## Glycine max GLYMA_06G135800 (60S acidic ribosomal protein P1) [I1KB09]

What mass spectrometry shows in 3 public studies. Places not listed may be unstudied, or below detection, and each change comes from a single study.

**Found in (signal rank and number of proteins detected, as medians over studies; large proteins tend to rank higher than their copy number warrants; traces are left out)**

• radicle [no. 280 of 3100 (1 study)]
• tofu [no. 300 of 1300 (1 study)]
• tempeh (microbial community with Glycine max) [no. 320 of 1100 (1 study)]
• root [no. 2600 of 5500 (1 study)]